== Protein HHL1, chloroplastic (HHL1) in Arabidopsis thaliana ==

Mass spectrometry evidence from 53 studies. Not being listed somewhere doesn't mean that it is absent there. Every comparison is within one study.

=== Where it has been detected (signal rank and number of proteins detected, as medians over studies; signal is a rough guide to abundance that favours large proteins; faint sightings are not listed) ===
rosette — #440 of 3100 (4 studies, 340 to 1700)
whole plant — #570 of 4600 (5 studies, 380 to 2500)
shoot — #590 of 4400 (5 studies, 430 to 1200)
leaf — #650 of 2500 (15 studies, middle half 490 to 980)
seedling — #810 of 3800 (17 studies, middle half 600 to 1200)
leaf epidermis (Arabidopsis thaliana with Fusarium graminearum) — #990 of 3600 (1 study)
leaf epidermis — #1000 of 3700 (1 study)
seedling (Arabidopsis thaliana with Actinacidiphila cocklensis) — #1100 of 2400 (1 study)
phyllosphere (Methylobacterium extorquens with Arabidopsis thaliana) — #1100 of 2200 (1 study)
seedling (Arabidopsis thaliana with Actinacidiphila bryophytorum) — #1200 of 2400 (1 study)

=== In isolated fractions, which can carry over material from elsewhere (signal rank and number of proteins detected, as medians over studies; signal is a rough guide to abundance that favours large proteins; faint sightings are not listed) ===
chloroplasts — #200 of 3700 (1 study)
shoot, thylakoids — #370 of 2600 (1 study)
leaf, thylakoid membranes — #430 of 1600 (2 studies, 290 to 570)

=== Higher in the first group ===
gnat7 knockout vs wild type, in rosette leaves of 7-week-old Arabidopsis thaliana Col-0 plants grown in short days: 1.6× (n=4)
24 h white light vs 0 h (etiolated), in whole seedlings of Arabidopsis thaliana Col-0 grown 3 days in the dark: 2.5× (n=3)
48 h white light vs 0 h (etiolated), in whole seedlings of Arabidopsis thaliana Col-0 grown 3 days in the dark: 5.1× (n=3)
72 h white light vs 0 h (etiolated), in whole seedlings of Arabidopsis thaliana Col-0 grown 3 days in the dark: 3.8× (n=3)
96 h white light vs 0 h (etiolated), in whole seedlings of Arabidopsis thaliana Col-0 grown 3 days in the dark: 6.3× (n=3)
light-grown vs dark-grown, in Arabidopsis thaliana cell suspension cultures: 3.3× (n=4)

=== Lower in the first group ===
combined high light and chilling stress (72 h) vs control conditions, in Col-0, in rosette leaves of Arabidopsis thaliana Col-0 plants: 1.6× (n=3)
simultaneous copper and iron deficiency vs control, in rosette leaves of hydroponically grown Arabidopsis thaliana Col-0 plants: 1.6× (n=4)
pNHP1 line vs wild type, in leaves of 28-day-old Arabidopsis thaliana plants: 1.5× (n=3)
pNHP2 line vs wild type, in leaves of 28-day-old Arabidopsis thaliana plants: 1.6× (n=3)
gun1-101 clpc1 double mutant (20 days) vs wild type (11 days), in seedlings of Arabidopsis thaliana Col-0: 1.7× (n=3)
bpg2 mutant with heterozygous uS10c deletion vs wild type, in 3-day-old Arabidopsis thaliana seedlings: 3.6× (n=3)
lincomycin vs untreated, in gun1-102 mutant, in 6-day-old Arabidopsis thaliana gun1-102 mutant seedlings: 38× (n=3)
var1-1 mutant vs wild type, under cold stress at 12 °C, in whole Arabidopsis thaliana plants: 7.6× (n=3)
proUBQ10::sfGFP-MfnG (OMY-producing) vs wild type, in shoots of 14-day-old Arabidopsis thaliana seedlings grown on MS Gelzan plates: 1.6× (n=3)
carbon starvation vs control with carbon, in Arabidopsis thaliana Col-0 plants: 2.3× (n=4)
nitrogen starvation vs control with nitrogen, in Arabidopsis thaliana Col-0 plants: 6.1× (n=4)
carbon starvation vs control with carbon, in atg5 knockout, in Arabidopsis thaliana plants: 3.1× (n=4)
nitrogen starvation vs control with nitrogen, in atg5 knockout, in Arabidopsis thaliana plants: 17× (n=4); this study has 4 more such comparisons